Title: YOR022C, Probable phospholipase YOR022C, mitochondrial in Saccharomyces cerevisiae

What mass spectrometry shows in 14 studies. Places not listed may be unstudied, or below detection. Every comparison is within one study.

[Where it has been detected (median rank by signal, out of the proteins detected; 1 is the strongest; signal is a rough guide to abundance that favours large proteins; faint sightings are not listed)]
* cultured cells	rank 2600 of 3900 (6 studies, 1900 to 2700)

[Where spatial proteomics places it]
* mitochondrion	yeast cells

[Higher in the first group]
* wild-type Saccharomyces cerevisiae cells grown in SCD medium; tunicamycin (4 h) vs untreated: 2.8× (n=4)
* Saccharomyces cerevisiae cells grown in synthetic complete glucose medium; ups1Δ vs wild type: 12× (n=4)
* chromatin fraction of alpha-factor G1-arrested Saccharomyces cerevisiae cells; Zeocin vs untreated, in wild-type cells: 1.4× (n=3)
* Saccharomyces cerevisiae BY4741 cells; 2 h glycerol at 37°C vs glucose, wild type: 1.7× (n=4)
* whole-cell homogenate of Saccharomyces cerevisiae (strain SSY122) cells grown in SCD medium; 2 ug/ml tunicamycin (3 h) vs untreated: quantified only in tunicamycin (n=3)

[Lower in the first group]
* Saccharomyces cerevisiae chemostat cultures at dilution rate 0.2 per hour; nitrogen limitation (C/N 30) vs carbon limitation: 1.3× (n=2)
* Saccharomyces cerevisiae chemostat cultures at dilution rate 0.2 per hour; nitrogen limitation (C/N 50) vs carbon limitation: 1.3× (n=2)

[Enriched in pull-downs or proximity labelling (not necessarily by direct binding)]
* anti-HA pull-downs from Saccharomyces cerevisiae cell lysates; HA-PUB1 mutant N pull-down vs background control pull-down: quantified only in PUB1 mutant N (n=5)
* streptavidin pull-downs of desthiobiotin-labeled proteins from Saccharomyces cerevisiae cells; DestniID-Odc1 proximity labeling vs empty-vector control: quantified only in DestniID-Odc1 (n=3)